# POU2F3, POU domain, class 2, transcription factor 3, Homo sapiens [Q9UKI9]

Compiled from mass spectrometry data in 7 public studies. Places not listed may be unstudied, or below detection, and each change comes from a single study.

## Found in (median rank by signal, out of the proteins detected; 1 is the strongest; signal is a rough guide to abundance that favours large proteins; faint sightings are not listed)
• MAST109 cells; rank 2700 of 8700 (1 study)
• KCNR cells; rank 2700 of 8700 (1 study)
• Mast97 cells; rank 2900 of 8700 (1 study)
• colorectal cancer organoids; rank 4300 of 6400 (1 study)
• LP-1 cells; rank 5600 of 8100 (1 study)

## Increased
• gemcitabine (20 nM, 24 h) vs untreated — human A375 melanoma cells — 1.9-fold (n=3)
• 25 µM mitragynine (24 h) vs DMSO vehicle — human HT-29 colorectal adenocarcinoma cells — 1.7-fold (n=5)
• 50 µM mitragynine (24 h) vs DMSO vehicle — human HT-29 colorectal adenocarcinoma cells — 1.8-fold (n=5)

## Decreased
• H2O2 (60 min) vs untreated — chromatin fraction of human U2OS cells — quantified only in untreated (n=4)

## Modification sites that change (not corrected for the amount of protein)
• S287 phosphorylation (Q9UKI9): 10% serum (10 min) vs untreated — human DLD-1 cells — 3-fold higher (n=4)